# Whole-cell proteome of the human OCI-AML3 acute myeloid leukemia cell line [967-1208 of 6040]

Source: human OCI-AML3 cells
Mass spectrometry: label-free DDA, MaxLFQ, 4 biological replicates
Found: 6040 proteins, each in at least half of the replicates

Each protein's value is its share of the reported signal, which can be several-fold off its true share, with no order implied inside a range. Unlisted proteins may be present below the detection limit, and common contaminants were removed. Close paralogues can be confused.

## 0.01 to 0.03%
gene	accession	description
ACACA	Q13085	Acetyl-CoA carboxylase 1
ACAD9	Q9H845	Complex I assembly factor ACAD9, mitochondrial
ACAT2	Q9BWD1	Acetyl-CoA acetyltransferase, cytosolic
AGPS	O00116	Alkyldihydroxyacetonephosphate synthase, peroxisomal
AKR7A2	O43488	Aflatoxin B1 aldehyde reductase member 2
ALDOC	P09972	Fructose-bisphosphate aldolase C
ANXA7	P20073	Annexin A7
AP1G1	O43747	AP-1 complex subunit gamma-1
AP2A2	O94973	AP-2 complex subunit alpha-2
AP2B1	P63010	AP-2 complex subunit beta
AP3B1	O00203	AP-3 complex subunit beta-1
AP3D1	O14617	AP-3 complex subunit delta-1
API5	Q9BZZ5	Apoptosis inhibitor 5
ARFGAP2	Q8N6H7	ADP-ribosylation factor GTPase-activating protein 2
ARHGAP4	P98171	Rho GTPase-activating protein 4
ARHGEF6	Q15052	Rho guanine nucleotide exchange factor 6
ATP1B3	P54709	Sodium/potassium-transporting ATPase subunit beta-3
ATP6V1C1	P21283	V-type proton ATPase subunit C 1
BAG6	P46379	Large proline-rich protein BAG6
BRIX1	Q8TDN6	Ribosome biogenesis protein BRX1 homolog
BTF3L4	Q96K17	Transcription factor BTF3 homolog 4
BTK	Q06187	Tyrosine-protein kinase BTK
CAPNS1	P04632	Calpain small subunit 1
CASP1	P29466	Caspase-1
CBX5	P45973	Chromobox protein homolog 5
CELF2	O95319	CUGBP Elav-like family member 2
CHERP	Q8IWX8	Calcium homeostasis endoplasmic reticulum protein
CHTOP	Q9Y3Y2	Chromatin target of PRMT1 protein
CIAPIN1	Q6FI81	Anamorsin
CLASP2	O75122	CLIP-associating protein 2
CLIP1	P30622	CAP-Gly domain-containing linker protein 1
CMPK1	P30085	UMP-CMP kinase
CNP	P09543	2',3'-cyclic-nucleotide 3'-phosphodiesterase
COLGALT1	Q8NBJ5	Procollagen galactosyltransferase 1
COPG2	Q9UBF2	Coatomer subunit gamma-2
COPS2	P61201	COP9 signalosome complex subunit 2
COPS4	Q9BT78	COP9 signalosome complex subunit 4
CORO1C	Q9ULV4	Coronin-1C
COX5B	P10606	Cytochrome c oxidase subunit 5B, mitochondrial
COX6B1	P14854	Cytochrome c oxidase subunit 6B1
CPOX	P36551	Oxygen-dependent coproporphyrinogen-III oxidase, mitochondrial
CPSF2	Q9P2I0	Cleavage and polyadenylation specificity factor subunit 2
CPT2	P23786	Carnitine O-palmitoyltransferase 2, mitochondrial
CSNK2A1/CSNK2A3	P68400	Casein kinase II subunit alpha
CTBP1	Q13363	C-terminal-binding protein 1
CTNND1	O60716	Catenin delta-1
CTSB	P07858	Cathepsin B
CTSZ	Q9UBR2	Cathepsin Z
CUL4A	Q13619	Cullin-4A
CWC27	Q6UX04	Spliceosome-associated protein CWC27 homolog
CYFIP1	Q7L576	Cytoplasmic FMR1-interacting protein 1
DARS2	Q6PI48	Aspartate--tRNA ligase, mitochondrial
DAZAP1	Q96EP5	DAZ-associated protein 1
DCPS	Q96C86	m7GpppX diphosphatase
DCTN2	Q13561	Dynactin subunit 2
DDX19A	Q9NUU7	ATP-dependent RNA helicase DDX19A
DDX23	Q9BUQ8	Probable ATP-dependent RNA helicase DDX23
DIS3	Q9Y2L1	Exosome complex exonuclease RRP44
DNAJB1	P25685	DnaJ homolog subfamily B member 1
DNAJC13	O75165	DnaJ homolog subfamily C member 13
DPP3	Q9NY33	Dipeptidyl peptidase 3
EIF1	P41567	Eukaryotic translation initiation factor 1
EIF5	P55010	Eukaryotic translation initiation factor 5
EIF6	P56537	Eukaryotic translation initiation factor 6
ELOB	Q15370	Elongin-B
ELOC	Q15369	Elongin-C
EMD	P50402	Emerin
ERLIN2	O94905	Erlin-2
EWSR1	Q01844	RNA-binding protein EWS
EXOC4	Q96A65	Exocyst complex component 4
FBP1	P09467	Fructose-1,6-bisphosphatase 1
FDXR	P22570	NADPH:adrenodoxin oxidoreductase, mitochondrial
FLII	Q13045	Protein flightless-1 homolog
FNBP1	Q96RU3	Formin-binding protein 1
FTSJ3	Q8IY81	pre-rRNA 2'-O-ribose RNA methyltransferase FTSJ3
FUBP3	Q96I24	Far upstream element-binding protein 3
FXR1	P51114	RNA-binding protein FXR1
GBE1	Q04446	1,4-alpha-glucan-branching enzyme
GFM1	Q96RP9	Elongation factor G, mitochondrial
GFPT1	Q06210	Glutamine--fructose-6-phosphate aminotransferase [isomerizing] 1
GGH	Q92820	Gamma-glutamyl hydrolase
GMFG	O60234	Glia maturation factor gamma
GNB4	Q9HAV0	Guanine nucleotide-binding protein subunit beta-4
GNG5	P63218	Guanine nucleotide-binding protein G(I)/G(S)/G(O) subunit gamma-5
GNL3	Q9BVP2	Guanine nucleotide-binding protein-like 3
GRHPR	Q9UBQ7	Glyoxylate reductase/hydroxypyruvate reductase
GRPEL1	Q9HAV7	GrpE protein homolog 1, mitochondrial
H1-3	P16402	Histone H1.3
HDGFL2	Q7Z4V5	Hepatoma-derived growth factor-related protein 2
HINT1	P49773	Adenosine 5'-monophosphoramidase HINT1
HSP90AB2P	Q58FF8	Putative heat shock protein HSP 90-beta 2
IDI1	Q13907	Isopentenyl-diphosphate Delta-isomerase 1
IMPDH1	P20839	Inosine-5'-monophosphate dehydrogenase 1
ITPA	Q9BY32	Inosine triphosphate pyrophosphatase
KIF11	P52732	Kinesin-like protein KIF11
KLC1	Q07866	Kinesin light chain 1
KPNA1	P52294	Importin subunit alpha-5
KPNA4	O00629	Importin subunit alpha-3
LRRC47	Q8N1G4	Leucine-rich repeat-containing protein 47
LYAR	Q9NX58	Cell growth-regulating nucleolar protein
LYN	P07948	Tyrosine-protein kinase Lyn
LYPLA2	O95372	Acyl-protein thioesterase 2
MADD	Q8WXG6	MAP kinase-activating death domain protein
MANF	P55145	Mesencephalic astrocyte-derived neurotrophic factor
MEF2D	Q14814	Myocyte-specific enhancer factor 2D
MSH6	P52701	DNA mismatch repair protein Msh6
MTAP	Q13126	S-methyl-5'-thioadenosine phosphorylase
MVP	Q14764	Major vault protein
NAPA	P54920	Alpha-soluble NSF attachment protein
NAXE	Q8NCW5	NAD(P)H-hydrate epimerase
NCAPG	Q9BPX3	Condensin complex subunit 3
NCAPH	Q15003	Condensin complex subunit 2
NCBP1	Q09161	Nuclear cap-binding protein subunit 1
NCKAP1L	P55160	Nck-associated protein 1-like
NDUFB10	O96000	NADH dehydrogenase [ubiquinone] 1 beta subcomplex subunit 10
NDUFS2	O75306	NADH dehydrogenase [ubiquinone] iron-sulfur protein 2, mitochondrial
NDUFS6	O75380	NADH dehydrogenase [ubiquinone] iron-sulfur protein 6, mitochondrial
NEK9	Q8TD19	Serine/threonine-protein kinase Nek9
NMT1	P30419	Glycylpeptide N-tetradecanoyltransferase 1
NOMO2/NOMO3	Q5JPE7	BOS complex subunit NOMO2
NRDC	O43847	Nardilysin
NUDT5	Q9UKK9	ADP-sugar pyrophosphatase
NUP133	Q8WUM0	Nuclear pore complex protein Nup133
NUP153	P49790	Nuclear pore complex protein Nup153
OGDH	Q02218	2-oxoglutarate dehydrogenase complex component E1
OGFR	Q9NZT2	Opioid growth factor receptor
OGT	O15294	UDP-N-acetylglucosamine--peptide N-acetylglucosaminyltransferase 110 kDa subunit
OSBPL5	Q9H0X9	Oxysterol-binding protein-related protein 5
PCMT1	P22061	Protein-L-isoaspartate(D-aspartate) O-methyltransferase
PDCD5	O14737	Programmed cell death protein 5
PDHB	P11177	Pyruvate dehydrogenase E1 component subunit beta, mitochondrial
PES1	O00541	Pescadillo homolog
PFDN1	O60925	Prefoldin subunit 1
PGAM5	Q96HS1	Serine/threonine-protein phosphatase PGAM5, mitochondrial
PGM1	P36871	Phosphoglucomutase-1
PHPT1	Q9NRX4	14 kDa phosphohistidine phosphatase
PIK3AP1	Q6ZUJ8	Phosphoinositide 3-kinase adapter protein 1
PIK3CG	P48736	Phosphatidylinositol 4,5-bisphosphate 3-kinase catalytic subunit gamma isoform
PITRM1	Q5JRX3	Presequence protease, mitochondrial
PLAA	Q9Y263	Phospholipase A-2-activating protein
PLRG1	O43660	Pleiotropic regulator 1
PMPCB	O75439	Mitochondrial-processing peptidase subunit beta
POLD1	P28340	DNA polymerase delta catalytic subunit
POLR2B	P30876	DNA-directed RNA polymerase II subunit RPB2
POP1	Q99575	Ribonucleases P/MRP protein subunit POP1
PPID	Q08752	Peptidyl-prolyl cis-trans isomerase D
PPP1R12A	O14974	Protein phosphatase 1 regulatory subunit 12A
PPP2R2A	P63151	Serine/threonine-protein phosphatase 2A 55 kDa regulatory subunit B alpha isoform
PPP3CA	Q08209	Protein phosphatase 3 catalytic subunit alpha
PPP6R1	Q9UPN7	Serine/threonine-protein phosphatase 6 regulatory subunit 1
PPP6R3	Q5H9R7	Serine/threonine-protein phosphatase 6 regulatory subunit 3
PRMT5	O14744	Protein arginine N-methyltransferase 5
PRPF4	O43172	U4/U6 small nuclear ribonucleoprotein Prp4
PRPS1	P60891	Ribose-phosphate pyrophosphokinase 1
PRTN3	P24158	Myeloblastin
PSAP	P07602	Prosaposin
PSMA4	P25789	Proteasome subunit alpha type-4
PSMD4	P55036	26S proteasome non-ATPase regulatory subunit 4
PTPN12	Q05209	Tyrosine-protein phosphatase non-receptor type 12
PYCR2	Q96C36	Pyrroline-5-carboxylate reductase 2
RAB2A	P61019	Ras-related protein Rab-2A
RAP1GDS1	P52306	Rap1 GTPase-GDP dissociation stimulator 1
RBM12	Q9NTZ6	RNA-binding protein 12
RECQL	P46063	ATP-dependent DNA helicase Q1
RNASET2	O00584	Ribonuclease T2
RNF213	Q63HN8	E3 ubiquitin-protein ligase RNF213
RPA3	P35244	Replication protein A 14 kDa subunit
RPL36	Q9Y3U8	Large ribosomal subunit protein eL36
RPLP1	P05386	Large ribosomal subunit protein P1
RPS10	P46783	Small ribosomal subunit protein eS10
RPS24	P62847	Small ribosomal subunit protein eS24
RRM1	P23921	Ribonucleoside-diphosphate reductase large subunit
RTN4	Q9NQC3	Reticulon-4
RTRAF	Q9Y224	RNA transcription, translation and transport factor protein
RUFY1	Q96T51	RUN and FYVE domain-containing protein 1
SAP18	O00422	Histone deacetylase complex subunit SAP18
SAR1A	Q9NR31	Small COPII coat GTPase SAR1A
SARS1	P49591	Serine--tRNA ligase, cytoplasmic
SARS2	Q9NP81	Serine--tRNA ligase, mitochondrial
SCAMP3	O14828	Secretory carrier-associated membrane protein 3
SDHB	P21912	Succinate dehydrogenase [ubiquinone] iron-sulfur subunit, mitochondrial
SEC13	P55735	Protein SEC13 homolog
SEC23IP	Q9Y6Y8	SEC23-interacting protein
SEC61A1	P61619	Protein transport protein Sec61 subunit alpha isoform 1
SERPINH1	P50454	Serpin H1
SF3A2	Q15428	Splicing factor 3A subunit 2
SF3B5	Q9BWJ5	Splicing factor 3B subunit 5
SH3KBP1	Q96B97	SH3 domain-containing kinase-binding protein 1
SLC16A3	O15427	Monocarboxylate transporter 4
SLC25A1	P53007	Tricarboxylate transport protein, mitochondrial
SLTM	Q9NWH9	SAFB-like transcription modulator
SMARCD2	Q92925	SWI/SNF-related matrix-associated actin-dependent regulator of chromatin subfamily D member 2
SNRPB2	P08579	U2 small nuclear ribonucleoprotein B''
SNRPD3	P62318	Small nuclear ribonucleoprotein Sm D3
SNX1	Q13596	Sorting nexin-1
SNX2	O60749	Sorting nexin-2
SNX3	O60493	Sorting nexin-3
SNX5	Q9Y5X3	Sorting nexin-5
SORD	Q00796	Sorbitol dehydrogenase
SPN	P16150	Leukosialin
SRCAP	Q6ZRS2	Helicase SRCAP
SRP9	P49458	Signal recognition particle 9 kDa protein
SRRM1	Q8IYB3	Serine/arginine repetitive matrix protein 1
SRSF9	Q13242	Serine/arginine-rich splicing factor 9
SSBP1	Q04837	Single-stranded DNA-binding protein, mitochondrial
STAT1	P42224	Signal transducer and activator of transcription 1-alpha/beta
STOML2	Q9UJZ1	Stomatin-like protein 2, mitochondrial
STT3B	Q8TCJ2	Dolichyl-diphosphooligosaccharide--protein glycosyltransferase subunit STT3B
SUCLG1	P53597	Succinate--CoA ligase [ADP/GDP-forming] subunit alpha, mitochondrial
SUPT5H	O00267	Transcription elongation factor SPT5
SYMPK	Q92797	Symplekin
TARDBP	Q13148	TAR DNA-binding protein 43
TBC1D5	Q92609	TBC1 domain family member 5
TBCB	Q99426	Tubulin-folding cofactor B
TCEA1	P23193	Transcription elongation factor A protein 1
TIAL1	Q01085	Nucleolysin TIAR
TIMM44	O43615	Mitochondrial import inner membrane translocase subunit TIM44
TMED10	P49755	Transmembrane emp24 domain-containing protein 10
TMOD3	Q9NYL9	Tropomodulin-3
TOMM70	O94826	Mitochondrial import receptor subunit TOM70
TRIM4	Q9C037	E3 ubiquitin-protein ligase TRIM4
TRMT10C	Q7L0Y3	tRNA methyltransferase 10 homolog C
TSPO	P30536	Translocator protein
TXNL1	O43396	Thioredoxin-like protein 1
TXNRD1	Q16881	Thioredoxin reductase 1, cytoplasmic
UBE2D3/UBE2D2	P61077	Ubiquitin-conjugating enzyme E2 D3
UBE2K	P61086	Ubiquitin-conjugating enzyme E2 K
UMPS	P11172	Uridine 5'-monophosphate synthase
UNC45A	Q9H3U1	Protein unc-45 homolog A
USP10	Q14694	Ubiquitin carboxyl-terminal hydrolase 10
UTRN	P46939	Utrophin
VAT1	Q99536	Synaptic vesicle membrane protein VAT-1 homolog
VAV1	P15498	Proto-oncogene vav
VBP1	P61758	Prefoldin subunit 3
WBP11	Q9Y2W2	WW domain-binding protein 11
WDR43	Q15061	WD repeat-containing protein 43
XPO7	Q9UIA9	Exportin-7
XRN2	Q9H0D6	5'-3' exoribonuclease 2
YBX3	P16989	Y-box-binding protein 3
YLPM1	P49750	YLP motif-containing protein 1
ZFR	Q96KR1	Zinc finger RNA-binding protein
ZYX	Q15942	Zyxin